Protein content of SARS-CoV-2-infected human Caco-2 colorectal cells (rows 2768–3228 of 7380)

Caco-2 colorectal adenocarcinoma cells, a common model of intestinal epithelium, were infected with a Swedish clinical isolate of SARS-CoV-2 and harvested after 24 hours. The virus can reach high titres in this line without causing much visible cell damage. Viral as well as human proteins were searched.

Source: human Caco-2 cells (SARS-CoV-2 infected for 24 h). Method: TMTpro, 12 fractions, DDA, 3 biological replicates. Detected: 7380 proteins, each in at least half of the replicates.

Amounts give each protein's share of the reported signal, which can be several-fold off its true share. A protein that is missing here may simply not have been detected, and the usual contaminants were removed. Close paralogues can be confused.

gene	protein	amount (ppm)
MRPL22	Large ribosomal subunit protein uL22m	47
GSK3B	Glycogen synthase kinase-3 beta	47
NOP9	Nucleolar protein 9	47
CDK12	Cyclin-dependent kinase 12	47
UTP25	U3 small nucleolar RNA-associated protein 25 homolog	47
GABARAPL2	Gamma-aminobutyric acid receptor-associated protein-like 2	47
TFCP2	Alpha-globin transcription factor CP2	47
CRELD2	Protein disulfide isomerase CRELD2	47
CLPP	ATP-dependent Clp protease proteolytic subunit, mitochondrial	47
CDC40	Pre-mRNA-processing factor 17	47
CXCL5	C-X-C motif chemokine 5	47
VRK2	Serine/threonine-protein kinase VRK2	47
FAF1	FAS-associated factor 1	47
POLRMT	DNA-directed RNA polymerase, mitochondrial	47
KIFC1	Kinesin-like protein KIFC1	47
PRPSAP2	Phosphoribosyl pyrophosphate synthase-associated protein 2	47
ERCC3	General transcription and DNA repair factor IIH helicase/translocase subunit XPB	47
GLRX5	Glutaredoxin-related protein 5, mitochondrial	47
ATP5MF	ATP synthase F(0) complex subunit f, mitochondrial	47
RTN4IP1	NAD(P)H oxidoreductase RTN4IP1, mitochondrial	47
TMEM11	Transmembrane protein 11, mitochondrial	47
PACS1	Phosphofurin acidic cluster sorting protein 1	46
MAD1L1	Mitotic spindle assembly checkpoint protein MAD1	46
MIEN1	Migration and invasion enhancer 1	46
GMPPA	Mannose-1-phosphate guanylyltransferase regulatory subunit alpha	46
STRN3	Striatin-3	46
CTSE	Cathepsin E	46
SPECC1L	Cytospin-A	46
RWDD1	RWD domain-containing protein 1	46
PVR	Poliovirus receptor	46
HERC4	Probable E3 ubiquitin-protein ligase HERC4	46
NDUFS8	NADH dehydrogenase [ubiquinone] iron-sulfur protein 8, mitochondrial	46
GYS1	Glycogen [starch] synthase, muscle	46
PHF14	PHD finger protein 14	46
FAM83H	Protein FAM83H	46
NEMF	Ribosome quality control complex subunit NEMF	46
TMEM70	Transmembrane protein 70, mitochondrial	46
LMF2	Lipase maturation factor 2	46
UAP1	UDP-N-acetylhexosamine pyrophosphorylase	46
LAMTOR1	Ragulator complex protein LAMTOR1	46
CDC42BPB	Serine/threonine-protein kinase MRCK beta	46
PPIL4	Peptidyl-prolyl cis-trans isomerase-like 4	46
FBXO22	F-box only protein 22	46
CLASP2	CLIP-associating protein 2	46
NDUFA13	NADH dehydrogenase [ubiquinone] 1 alpha subcomplex subunit 13	46
MX1	Interferon-induced GTP-binding protein Mx1	46
MAP1S	Microtubule-associated protein 1S	45
NDUFAF4	NADH dehydrogenase [ubiquinone] 1 alpha subcomplex assembly factor 4	45
TMEM30A	Cell cycle control protein 50A	45
PFDN4	Prefoldin subunit 4	45
ABCC1	Multidrug resistance-associated protein 1	45
PLCG1	1-phosphatidylinositol 4,5-bisphosphate phosphodiesterase gamma-1	45
RPS6KA1	Ribosomal protein S6 kinase alpha-1	45
EPN1	Epsin-1	45
MET	Hepatocyte growth factor receptor	45
TMX3	Protein disulfide-isomerase TMX3	45
TIA1	Cytotoxic granule associated RNA binding protein TIA1	45
FAR1	Fatty acyl-CoA reductase 1	45
NPC1	NPC intracellular cholesterol transporter 1	45
STAM	Signal transducing adapter molecule 1	45
BROX	BRO1 domain-containing protein BROX	45
YTHDF3	YTH domain-containing family protein 3	45
SEC61A1	Protein transport protein Sec61 subunit alpha isoform 1	45
GABARAP	Gamma-aminobutyric acid receptor-associated protein	45
CD47	Leukocyte surface antigen CD47	45
PAK1	Serine/threonine-protein kinase PAK 1	45
UBA52	Ubiquitin-ribosomal protein eL40 fusion protein	45
EPS15L1	Epidermal growth factor receptor substrate 15-like 1	45
MARVELD3	MARVEL domain-containing protein 3	45
MRPL24	Large ribosomal subunit protein uL24m	45
NOSIP	Nitric oxide synthase-interacting protein	45
ARFGEF1	Brefeldin A-inhibited guanine nucleotide-exchange protein 1	45
CCNT1	Cyclin-T1	45
AMACR	Alpha-methylacyl-CoA racemase	44
ARHGAP12	Rho GTPase-activating protein 12	44
PTK2	Focal adhesion kinase 1	44
CWC27	Spliceosome-associated protein CWC27 homolog	44
DCAF1	DDB1- and CUL4-associated factor 1	44
EXOSC3	Exosome complex component RRP40	44
EEFSEC	Selenocysteine-specific elongation factor	44
MGAT1	Alpha-1,3-mannosyl-glycoprotein 2-beta-N-acetylglucosaminyltransferase	44
MTA1	Metastasis-associated protein MTA1	44
CSK	Tyrosine-protein kinase CSK	44
SEC11A	Signal peptidase complex catalytic subunit SEC11A	44
C1orf198	Uncharacterized protein C1orf198	44
TSPAN8	Tetraspanin-8	44
AGPAT2	1-acyl-sn-glycerol-3-phosphate acyltransferase beta	44
OSBPL9	Oxysterol-binding protein-related protein 9	44
MON2	Protein MON2 homolog	44
RABL3	Rab-like protein 3	44
BOD1L1	Biorientation of chromosomes in cell division protein 1-like 1	44
TMEM63A	Mechanosensitive cation channel TMEM63A	44
BCL9L	B-cell CLL/lymphoma 9-like protein	44
CCN2	CCN family member 2	44
TFB2M	Dimethyladenosine transferase 2, mitochondrial	44
SPCS3	Signal peptidase complex subunit 3	44
UBE2D1	Ubiquitin-conjugating enzyme E2 D1	44
AKAP8L	A-kinase anchor protein 8-like	44
RNPS1	RNA-binding protein with serine-rich domain 1	44
NELFCD	Negative elongation factor C/D	44
NDUFB11	NADH dehydrogenase [ubiquinone] 1 beta subcomplex subunit 11, mitochondrial	44
AKAP13	A-kinase anchor protein 13	44
GALNT3	Polypeptide N-acetylgalactosaminyltransferase 3	44
PTDSS1	Phosphatidylserine synthase 1	44
EPHA2	Ephrin type-A receptor 2	44
TTC27	Tetratricopeptide repeat protein 27	44
ALG1	Chitobiosyldiphosphodolichol beta-mannosyltransferase	44
ATP5ME	ATP synthase F(0) complex subunit e, mitochondrial	44
THOC6	THO complex subunit 6	44
COG4	Conserved oligomeric Golgi complex subunit 4	44
PTPA	Serine/threonine-protein phosphatase 2A activator	43
WAPL	Wings apart-like protein homolog	43
AP1S3	AP-1 complex subunit sigma-3	43
STX12	Syntaxin-12	43
GXYLT1	Glucoside xylosyltransferase 1	43
MRPL40	Large ribosomal subunit protein mL40	43
POLR2L	DNA-directed RNA polymerases I, II, and III subunit RPABC5	43
GFM2	Ribosome-releasing factor 2, mitochondrial	43
CDC123	Translation initiation factor eIF2 assembly protein	43
SNRPF	Small nuclear ribonucleoprotein F	43
SARG	Specifically androgen-regulated gene protein	43
PDCL3	Phosducin-like protein 3	43
WDR26	WD repeat-containing protein 26	43
NECTIN2	Nectin-2	43
AKAP1	A-kinase anchor protein 1, mitochondrial	43
ANKFY1	Rabankyrin-5	43
AGFG2	Arf-GAP domain and FG repeat-containing protein 2	43
RBM6	RNA-binding protein 6	43
CNNM3	Metal transporter CNNM3	43
C6orf132	Uncharacterized protein C6orf132	43
ERLEC1	Endoplasmic reticulum lectin 1	43
ATP13A3	Polyamine-transporting ATPase 13A3	43
USP15	Ubiquitin carboxyl-terminal hydrolase 15	43
PLIN2	Perilipin-2	43
COG1	Conserved oligomeric Golgi complex subunit 1	43
RAB5B	Ras-related protein Rab-5B	43
PUS7	Pseudouridylate synthase 7 homolog	43
KIN	DNA/RNA-binding protein KIN17	43
B2M	Beta-2-microglobulin	43
PTPRK	Receptor-type tyrosine-protein phosphatase kappa	43
EXOSC8	Exosome complex component RRP43	43
PIK3R4	Phosphoinositide 3-kinase regulatory subunit 4	43
HPGD	15-hydroxyprostaglandin dehydrogenase [NAD(+)]	43
P3H1	Prolyl 3-hydroxylase 1	43
SUZ12	Polycomb protein SUZ12	43
NAPRT	Nicotinate phosphoribosyltransferase	43
PTCD1	Pentatricopeptide repeat-containing protein 1, mitochondrial	43
VARS2	Valine--tRNA ligase, mitochondrial	43
PCIF1	mRNA (2'-O-methyladenosine-N(6)-)-methyltransferase	43
STX18	Syntaxin-18	43
DNAJB2	DnaJ homolog subfamily B member 2	42
GNAI2	Guanine nucleotide-binding protein G(i) subunit alpha-2	42
GADD45GIP1	Large ribosomal subunit protein mL64	42
DNAJC11	DnaJ homolog subfamily C member 11	42
COPG2	Coatomer subunit gamma-2	42
TOE1	Target of EGR1 protein 1	42
UBE2A	Ubiquitin-conjugating enzyme E2 A	42
MEPCE	7SK snRNA methylphosphate capping enzyme	42
TRAPPC2L	Trafficking protein particle complex subunit 2-like protein	42
CPSF4	Cleavage and polyadenylation specificity factor subunit 4	42
PEX14	Peroxisomal membrane protein PEX14	42
PPP4R2	Serine/threonine-protein phosphatase 4 regulatory subunit 2	42
ATAD2	ATPase family AAA domain-containing protein 2	42
GALNT4	Polypeptide N-acetylgalactosaminyltransferase 4	42
SRPK1	SRSF protein kinase 1	42
TMEM14C	Transmembrane protein 14C	42
RTKN	Rhotekin	42
PECR	Peroxisomal trans-2-enoyl-CoA reductase	42
KYAT3	Kynurenine--oxoglutarate transaminase 3	42
SH3BGRL2	SH3 domain-binding glutamic acid-rich-like protein 2	42
SYNJ2BP	Synaptojanin-2-binding protein	42
SLC30A1	Proton-coupled zinc antiporter SLC30A1	42
SPATS2	Spermatogenesis-associated serine-rich protein 2	42
PSMB8	Proteasome subunit beta type-8	42
ORC2	Origin recognition complex subunit 2	42
TDRD7	Tudor domain-containing protein 7	42
NGDN	Neuroguidin	42
PRC1	Protein regulator of cytokinesis 1	42
UBE2O	(E3-independent) E2 ubiquitin-conjugating enzyme	42
MRPL21	Large ribosomal subunit protein bL21m	42
GET4	Golgi to ER traffic protein 4 homolog	42
KMT2A	Histone-lysine N-methyltransferase 2A	42
EDC3	Enhancer of mRNA-decapping protein 3	42
PROM1	Prominin-1	42
MRPL14	Large ribosomal subunit protein uL14m	42
PALS1	Protein PALS1	42
EIF2B3	Translation initiation factor eIF2B subunit gamma	42
NAA25	N-alpha-acetyltransferase 25, NatB auxiliary subunit	42
ITCH	E3 ubiquitin-protein ligase Itchy homolog	42
CYP20A1	Cytochrome P450 20A1	41
DCAF13	DDB1- and CUL4-associated factor 13	41
OSTC	Oligosaccharyltransferase complex subunit OSTC	41
GTF2H4	General transcription factor IIH subunit 4	41
MME	Neprilysin	41
CCS	Copper chaperone for superoxide dismutase	41
FUCA2	Plasma alpha-L-fucosidase	41
GM2A	Ganglioside GM2 activator	41
NIF3L1	NIF3-like protein 1	41
CSTF2T	Cleavage stimulation factor subunit 2 tau variant	41
ARL15	ADP-ribosylation factor-like protein 15	41
RAB9A	Ras-related protein Rab-9A	41
HECTD1	E3 ubiquitin-protein ligase HECTD1	41
EXOSC5	Exosome complex component RRP46	41
CHMP1B	Charged multivesicular body protein 1b	41
ASL	Argininosuccinate lyase	41
ABHD16A	Phosphatidylserine lipase ABHD16A	41
BRD7	Bromodomain-containing protein 7	41
DKK1	Dickkopf-related protein 1	41
CHD2	Chromodomain-helicase-DNA-binding protein 2	41
KRI1	Protein KRI1 homolog	41
RAB12	Ras-related protein Rab-12	41
RBM4	RNA-binding protein 4	41
NDUFC2	NADH dehydrogenase [ubiquinone] 1 subunit C2	41
PPM1H	Protein phosphatase 1H	41
ENOPH1	Enolase-phosphatase E1	41
POGZ	Pogo transposable element with ZNF domain	41
SSU72	RNA polymerase II subunit A C-terminal domain phosphatase SSU72	41
IMPA2	Inositol monophosphatase 2	41
QSOX2	Sulfhydryl oxidase 2	41
DERL1	Derlin-1	41
VPS53	Vacuolar protein sorting-associated protein 53 homolog	41
COQ6	Ubiquinone biosynthesis monooxygenase COQ6, mitochondrial	41
HS2ST1	Heparan sulfate 2-O-sulfotransferase 1	41
H3C1	Histone H3.1	40
KIF21A	Kinesin-like protein KIF21A	40
REEP4	Receptor expression-enhancing protein 4	40
ITSN1	Intersectin-1	40
MAN2B1	Lysosomal alpha-mannosidase	40
SLC35B2	Adenosine 3'-phospho 5'-phosphosulfate transporter 1	40
SEPTIN10	Septin-10	40
S100A4	Protein S100-A4	40
SUN2	SUN domain-containing protein 2	40
TIMM9	Mitochondrial import inner membrane translocase subunit Tim9	40
ATAD1	Outer mitochondrial transmembrane helix translocase	40
FAM98A	Protein FAM98A	40
EBP	3-beta-hydroxysteroid-Delta(8),Delta(7)-isomerase	40
ANKHD1	Ankyrin repeat and KH domain-containing protein 1	40
SMYD5	Protein-lysine N-trimethyltransferase SMYD5	40
PLXNA1	Plexin-A1	40
BAG3	BAG family molecular chaperone regulator 3	40
C8orf82	UPF0598 protein C8orf82	40
ZNF622	Cytoplasmic 60S subunit biogenesis factor ZNF622	40
APIP	Methylthioribulose-1-phosphate dehydratase	40
CLMN	Calmin	40
COX15	Heme A synthase COX15	40
DPAGT1	UDP-N-acetylglucosamine--dolichyl-phosphate N-acetylglucosaminephosphotransferase	40
CIP2A	Protein CIP2A	40
ABHD12	Lysophosphatidylserine lipase ABHD12	40
PSMD10	26S proteasome non-ATPase regulatory subunit 10	40
TAP1	Antigen peptide transporter 1	40
PMVK	Phosphomevalonate kinase	40
SCAMP1	Secretory carrier-associated membrane protein 1	40
MYO1F	Unconventional myosin-If	40
RBM33	RNA-binding protein 33	40
STK26	Serine/threonine-protein kinase 26	40
PRPSAP1	Phosphoribosyl pyrophosphate synthase-associated protein 1	40
HMMR	Hyaluronan mediated motility receptor	40
RBM7	RNA-binding protein 7	39
PPP1R13L	RelA-associated inhibitor	39
TSPAN13	Tetraspanin-13	39
ATP6V0A2	V-type proton ATPase 116 kDa subunit a 2	39
PARP9	Protein mono-ADP-ribosyltransferase PARP9	39
TMCO1	Calcium load-activated calcium channel	39
TXNRD2	Thioredoxin reductase 2, mitochondrial	39
ATP6V1G1	V-type proton ATPase subunit G 1	39
SLC33A1	Acetyl-coenzyme A transporter 1	39
ABHD14B	Putative protein-lysine deacylase ABHD14B	39
BAZ1A	Bromodomain adjacent to zinc finger domain protein 1A	39
DHODH	Dihydroorotate dehydrogenase (quinone), mitochondrial	39
TBC1D13	TBC1 domain family member 13	39
STAG1	Cohesin subunit SA-1	39
NCAPG2	Condensin-2 complex subunit G2	39
ATP6V1F	V-type proton ATPase subunit F	39
MRPL53	Large ribosomal subunit protein mL53	39
EIF2B5	Translation initiation factor eIF2B subunit epsilon	39
DTD1	D-aminoacyl-tRNA deacylase 1	39
LY75	Lymphocyte antigen 75	39
FAM151A	Protein FAM151A	39
ERCC2	General transcription and DNA repair factor IIH helicase subunit XPD	39
WDR74	WD repeat-containing protein 74	39
TOLLIP	Toll-interacting protein	39
SNX8	Sorting nexin-8	39
NAALAD2	N-acetylated-alpha-linked acidic dipeptidase 2	39
DFFA	DNA fragmentation factor subunit alpha	39
BPNT2	Golgi-resident adenosine 3',5'-bisphosphate 3'-phosphatase	39
LRWD1	Leucine-rich repeat and WD repeat-containing protein 1	39
PTPN6	Tyrosine-protein phosphatase non-receptor type 6	39
NLE1	Notchless protein homolog 1	39
SORT1	Sortilin	39
KIF2C	Kinesin-like protein KIF2C	39
NUDT16L1	Tudor-interacting repair regulator protein	39
LGMN	Legumain	39
GCHFR	GTP cyclohydrolase 1 feedback regulatory protein	39
WDR77	Methylosome protein WDR77	38
NUSAP1	Nucleolar and spindle-associated protein 1	38
SRC	Proto-oncogene tyrosine-protein kinase Src	38
CHDH	Choline dehydrogenase, mitochondrial	38
MRPL47	Large ribosomal subunit protein uL29m	38
AGPAT5	1-acyl-sn-glycerol-3-phosphate acyltransferase epsilon	38
VAMP8	Vesicle-associated membrane protein 8	38
FAM76B	Protein FAM76B	38
MAPK3	Mitogen-activated protein kinase 3	38
RABGAP1	Rab GTPase-activating protein 1	38
PPP2R5A	Serine/threonine-protein phosphatase 2A 56 kDa regulatory subunit alpha isoform	38
SFSWAP	Splicing factor, suppressor of white-apricot homolog	38
HSD17B7	3-keto-steroid reductase/17-beta-hydroxysteroid dehydrogenase 7	38
MAP3K20	Mitogen-activated protein kinase kinase kinase 20	38
PEF1	Peflin	38
MAPK4	Mitogen-activated protein kinase 4	38
C1GALT1C1	C1GALT1-specific chaperone 1	38
YIPF4	Protein YIPF4	38
FREM2	FRAS1-related extracellular matrix protein 2	38
ZGPAT	Zinc finger CCCH-type with G patch domain-containing protein	38
ALKBH5	RNA demethylase ALKBH5	38
TACC2	Transforming acidic coiled-coil-containing protein 2	38
INTS13	Integrator complex subunit 13	38
CEMIP2	Cell surface hyaluronidase CEMIP2	38
PSMG1	Proteasome assembly chaperone 1	38
CIT	Citron Rho-interacting kinase	38
FNTA	Protein farnesyltransferase/geranylgeranyltransferase type-1 subunit alpha	38
FLAD1	FAD synthase	38
PIGU	GPI-anchor transamidase component PIGU	38
PREPL	Prolyl endopeptidase-like	38
MRPL4	Large ribosomal subunit protein uL4m	37
CDH3	Cadherin-3	37
PNPLA6	Patatin-like phospholipase domain-containing protein 6	37
MRPS15	Small ribosomal subunit protein uS15m	37
SLMAP	Sarcolemmal membrane-associated protein	37
TRIP6	Thyroid receptor-interacting protein 6	37
C11orf98	Uncharacterized protein C11orf98	37
ZNF185	Zinc finger protein 185	37
AP2S1	AP-2 complex subunit sigma	37
CLIC3	Chloride intracellular channel protein 3	37
COX7A2	Cytochrome c oxidase subunit 7A2, mitochondrial	37
WASHC4	WASH complex subunit 4	37
TDRKH	Tudor and KH domain-containing protein	37
CD2BP2	CD2 antigen cytoplasmic tail-binding protein 2	37
DHRS7B	Dehydrogenase/reductase SDR family member 7B	37
RAP1GDS1	Rap1 GTPase-GDP dissociation stimulator 1	37
CCNK	Cyclin-K	37
TP53I3	Quinone oxidoreductase PIG3	37
HIRIP3	HIRA-interacting protein 3	37
GFUS	GDP-L-fucose synthase	37
CEP170	Centrosomal protein of 170 kDa	37
NDUFS4	NADH dehydrogenase [ubiquinone] iron-sulfur protein 4, mitochondrial	37
ZCCHC8	Zinc finger CCHC domain-containing protein 8	37
TBC1D9B	TBC1 domain family member 9B	37
USP24	Ubiquitin carboxyl-terminal hydrolase 24	37
UBE2Q1	Ubiquitin-conjugating enzyme E2 Q1	37
NDUFA5	NADH dehydrogenase [ubiquinone] 1 alpha subcomplex subunit 5	37
ABLIM1	Actin-binding LIM protein 1	37
ECI2	Enoyl-CoA delta isomerase 2	37
AARSD1	Alanyl-tRNA editing protein Aarsd1	37
SDCBP	Syntenin-1	37
RTN3	Reticulon-3	37
RDH14	Retinol dehydrogenase 14	36
HNRNPCL1	Heterogeneous nuclear ribonucleoprotein C-like 1	36
DCAF7	DDB1- and CUL4-associated factor 7	36
SDHC	Succinate dehydrogenase cytochrome b560 subunit, mitochondrial	36
EXOC3	Exocyst complex component 3	36
REPS1	RalBP1-associated Eps domain-containing protein 1	36
CDIPT	CDP-diacylglycerol--inositol 3-phosphatidyltransferase	36
RBMXL1	RNA binding motif protein, X-linked-like-1	36
RBP2	Retinol-binding protein 2	36
KHDRBS3	KH domain-containing, RNA-binding, signal transduction-associated protein 3	36
CBS	Cystathionine beta-synthase-like protein	36
TIMM23	Mitochondrial import inner membrane translocase subunit Tim23	36
NDUFAF7	Protein arginine methyltransferase NDUFAF7, mitochondrial	36
TIMM13	Mitochondrial import inner membrane translocase subunit Tim13	36
CTBP1	C-terminal-binding protein 1	36
KRAS	GTPase KRas	36
PDPK1	3-phosphoinositide-dependent protein kinase 1	36
GTPBP6	Putative GTP-binding protein 6	36
USP8	Ubiquitin carboxyl-terminal hydrolase 8	36
EHMT1	Histone-lysine N-methyltransferase EHMT1	36
ITSN2	Intersectin-2	36
SEC24D	Protein transport protein Sec24D	36
HSDL1	Inactive hydroxysteroid dehydrogenase-like protein 1	36
GATB	Glutamyl-tRNA(Gln) amidotransferase subunit B, mitochondrial	36
CCNYL1	Cyclin-Y-like protein 1	36
BPHL	Serine hydrolase BPHL	36
NDUFS5	NADH dehydrogenase [ubiquinone] iron-sulfur protein 5	36
ANO10	Anoctamin-10	36
MAP2K3	Dual specificity mitogen-activated protein kinase kinase 3	36
RAMAC	RNA guanine-N7 methyltransferase activating subunit	36
AGPAT1	1-acyl-sn-glycerol-3-phosphate acyltransferase alpha	36
POLR1C	DNA-directed RNA polymerases I and III subunit RPAC1	36
STOM	Stomatin	36
RBM45	RNA-binding protein 45	36
ARHGAP5	Rho GTPase-activating protein 5	36
GALNT7	N-acetylgalactosaminyltransferase 7	36
TAF9	Transcription initiation factor TFIID subunit 9	35
CPPED1	Serine/threonine-protein phosphatase CPPED1	35
CDC16	Cell division cycle protein 16 homolog	35
COL2A1	Collagen alpha-1(II) chain	35
H1-2	Histone H1.2	35
FAM83D	Protein FAM83D	35
NCK2	Cytoplasmic protein NCK2	35
AASS	Alpha-aminoadipic semialdehyde synthase, mitochondrial	35
CFTR	Cystic fibrosis transmembrane conductance regulator	35
ABCC2	ATP-binding cassette sub-family C member 2	35
IRGQ	Immunity-related GTPase family Q protein	35
DPP9	Dipeptidyl peptidase 9	35
THOC7	THO complex subunit 7	35
ESRP2	Epithelial splicing regulatory protein 2	35
ERAL1	GTPase Era, mitochondrial	35
STK38	Serine/threonine-protein kinase 38	35
DDX28	Probable ATP-dependent RNA helicase DDX28	35
ARMC8	Armadillo repeat-containing protein 8	35
GIT1	ARF GTPase-activating protein GIT1	35
SLC39A7	Zinc transporter SLC39A7	35
PPIH	Peptidyl-prolyl cis-trans isomerase H	35
UBXN7	UBX domain-containing protein 7	35
CRIP1	Cysteine-rich protein 1	35
GNA11	Guanine nucleotide-binding protein subunit alpha-11	35
QRSL1	Glutamyl-tRNA(Gln) amidotransferase subunit A, mitochondrial	35
DNMT3A	DNA (cytosine-5)-methyltransferase 3A	35
BCKDHA	2-oxoisovalerate dehydrogenase subunit alpha, mitochondrial	35
RMDN1	Regulator of microtubule dynamics protein 1	35
CCDC51	Mitochondrial potassium channel	34
NHLRC3	NHL repeat-containing protein 3	34
ACAP2	Arf-GAP with coiled-coil, ANK repeat and PH domain-containing protein 2	34
MARK2	Serine/threonine-protein kinase MARK2	34
EPS8L1	Epidermal growth factor receptor kinase substrate 8-like protein 1	34
MBNL1	Muscleblind-like protein 1	34
HNF1B	Hepatocyte nuclear factor 1-beta	34
POLR2C	DNA-directed RNA polymerase II subunit RPB3	34
GPX4	Phospholipid hydroperoxide glutathione peroxidase GPX4	34
POLE	DNA polymerase epsilon catalytic subunit A	34
VPS33A	Vacuolar protein sorting-associated protein 33A	34
TRMT5	tRNA (guanine(37)-N(1))-methyltransferase	34
CRTAP	Cartilage-associated protein	34
PI4K2A	Phosphatidylinositol 4-kinase type 2-alpha	34
WASL	Actin nucleation-promoting factor WASL	34
TEX264	Testis-expressed protein 264	34
DUS2	tRNA-dihydrouridine(20) synthase [NAD(P)+]-like	34
VPS52	Vacuolar protein sorting-associated protein 52 homolog	34
SERINC5	Serine incorporator 5	34
RNASEH2A	Ribonuclease H2 subunit A	34
ELP3	Elongator complex protein 3	34
LLGL1	Lethal(2) giant larvae protein homolog 1	34
GNPTAB	N-acetylglucosamine-1-phosphotransferase subunits alpha/beta	34
PELO	Protein pelota homolog	34
CDK5RAP1	Mitochondrial tRNA methylthiotransferase CDK5RAP1	34
MRPS10	Small ribosomal subunit protein uS10m	34
VPS36	Vacuolar protein-sorting-associated protein 36	34
TMBIM1	Protein lifeguard 3	34
UBE3C	Ubiquitin-protein ligase E3C	34
MRPL57	Large ribosomal subunit protein mL63	34
ODR4	Protein odr-4 homolog	34
PPP1CB	Serine/threonine-protein phosphatase PP1-beta catalytic subunit	34
BCS1L	Mitochondrial chaperone BCS1	34
WNK1	Serine/threonine-protein kinase WNK1	34
CLCC1	Chloride channel CLIC-like protein 1	34
BLTP3A	Bridge-like lipid transfer protein family member 3A	33
RPS6KA4	Ribosomal protein S6 kinase alpha-4	33
CAMSAP3	Calmodulin-regulated spectrin-associated protein 3	33
PPIL2	RING-type E3 ubiquitin-protein ligase PPIL2	33
WDR55	WD repeat-containing protein 55	33
ZNF598	E3 ubiquitin-protein ligase ZNF598	33
TIMELESS	Protein timeless homolog	33